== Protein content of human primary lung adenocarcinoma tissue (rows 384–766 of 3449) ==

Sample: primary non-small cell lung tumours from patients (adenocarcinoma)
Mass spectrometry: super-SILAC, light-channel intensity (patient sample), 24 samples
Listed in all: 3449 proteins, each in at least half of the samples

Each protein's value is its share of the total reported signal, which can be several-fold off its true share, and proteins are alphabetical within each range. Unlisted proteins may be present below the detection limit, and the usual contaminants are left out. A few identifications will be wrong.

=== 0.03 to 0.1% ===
AARS1; AGR2; AIFM1; AKR1A1; AKR1C1; ALDH2; AP2A1; APEX1; ARF1/ARF3; ARPC3; ARPC4; ARPC5; ATIC; ATP5F1C; ATP5PD; ATP6V1B2.
BCAP31; CAPN1; CAPNS1; CD44; CD9; COL12A1; COMT; CORO1B; CORO1C; COX5A; CTNNB1; CTNND1; CTSD; CTSG; CYC1; DARS1.
DDB1; DDX1; DDX3X; DECR1; EFTUD2; EHD1; EIF2S3/EIF2S3B; EIF4A3; EIF4G1; ERP29; ESYT1; ETFA; FBL; FBLN2; G3BP1; GCN1.
GFPT1; GNB1; GPD2; H2AZ2/H2AZ1; HK1; HNRNPR; HPX; HSD17B10; HSPA4; IARS2; IDH2; IGKV3-20; IPO5; JUP; LAMC1; LARS1.
LGALS3BP; LONP1; MAP4; MAPRE1; MOGS; MT-CO2; NIBAN2; NIPSNAP1; NME2; NNT; NSF; OGDH; PCYOX1; PDHA1; PFKP; PRDX2.
PRPF19; PSAP; PSMA1; PSMA4; PSMA5; PSMA6; PSMB1; PSMC3; PSMC5; PSMC6; PSMD1; PSMD2; PTGES3; RAN; RARS1; RNPEP.
RPL10A; RPL13; RPL14; RPL17; RPL22; RPL27; RPL27A; RPL32; RPL8; RPL9; RPS10; RPS13; RPS20; RPS23; RPS9; RTCB.
RUVBL1; S100A11; SDHA; SEC13; SEC23B; SF3B1; SF3B2; SF3B3; SHMT2; SRSF1; SRSF7; SSR4; STAT3; TMED9; TMEM43; TMPO.
TPI1; TUBA4A; TUBB3; USP5; VAPA; VCAN; XPO1; YWHAH; ZNF638.

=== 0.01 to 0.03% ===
ABCE1; ACAA2; ACADM; ACAT1; ACO1; ACSL1; ACSL3; ACTA2/ACTG2; ACTR1A; ADAR; ADH1B; ADH5; AIMP1; ALDH3A2; ALDOC; ALYREF; ANP32A; ANXA7.
AP2A2; AP2M1; ARHGAP1; ARL6IP5; ASPH; ASS1; ATL3; ATP1B1; BLVRA; C4BPA; CACYBP; CAD; CALU; CAMK2D; CAPZA2; CAVIN1; CCAR2; CD55.
CD59; CD81; CDC37; CFB; CFH; CNN2; CNN3; COL18A1; COL1A1; COL4A1; COL4A2; COPZ1; COTL1; COX7A2; CPNE3; CPS1; CRYZ; CTSB.
CTTN; CYB5A; CYB5R1; CYFIP1; CYRIB; DBNL; DCTN1; DCTN2; DDX6; DHX15; DIAPH1; DLAT; DLD; DLST; DNAJB11; DNM2; DYNC1I2; DYNLL1.
EFEMP1; EHD2; EHD4; EIF2S1; EIF3C/EIF3CL; EIF3E; EIF3I; EIF3L; ELAVL1; ELN; ERAP1; ERGIC1; ERP44; FERMT3; FH; FKBP3; FSCN1; FUBP1.
FUS; GART; GDI1; GLG1; GLS; GOT2; GSR; GSTK1; GTF2I; HBD; HLA-DRB1; HMGA1; HMGB2; HMGB3; HNRNPAB; HNRNPDL; HNRNPH3; HNRNPUL1.
HP1BP3; HSD17B12; HSPE1; HUWE1; IDH1; IFI16; IGHA2; IGHV3-72; ILK; KARS1; KHDRBS1; KHSRP; KIF16B; KIF5B; LAP3; LPP; LTF; MAOA.
MARS1; ME2; MFAP2; MRE11; MRTO4; MTCH2; MYH14; MYO1B; NDRG1; NIPSNAP2; NOMO2/NOMO3; NOP56; NOP58; NSUN2; PAK2; PALLD; PARK7; PDCD6.
PDHB; PDLIM1; PDLIM5; PDLIM7; PGAM1; PGLS; PGRMC1; PLG; PML; PNP; POR; PRKCSH; PRMT1; PSMA2; PSMB2; PSMB8; PSMC1; PSMC2.
PSMC4; PSMD11; PSMD13; PSMD3; PSMD6; PSME1; PUF60; PYCR1; PYGL; QARS1; RAB11B/RAB11A; RAB5C; RALY; RANGAP1; RBBP4; RCC1; RCN1; RHOA.
RNF213; RPL10; RPL13A; RPL18A; RPL19; RPL21; RPL24; RPL26; RPL38; RPS17; RPS25; RPS28; RPS29; RPS5; RSU1; RUVBL2; S100A6; SCARB2.
SCCPDH; SCFD1; SDHB; SEC24C; SEPTIN11; SERPINA3; SERPINB6; SFN; SFTPB; SFXN1; SFXN3; SLC25A13; SLC25A6; SLC3A2; SNRPD2; SNU13; SRP72; SRRM2.
SSBP1; STOM; STOML2; STT3A; SUPT16H; SURF4; TAP1; TARDBP; TFG; THBS1; TICAM2/TMED7; TMT1A; TNPO1; TOMM70; TOR1AIP1; TPP1; TPR; TPSAB1/TPSB2.
TRAP1; TUBA1C; TUBB6; TXNRD1; U2AF2; UBE2L3; UBE2N; UGDH; UPF1; VASP; YARS1; ZYX.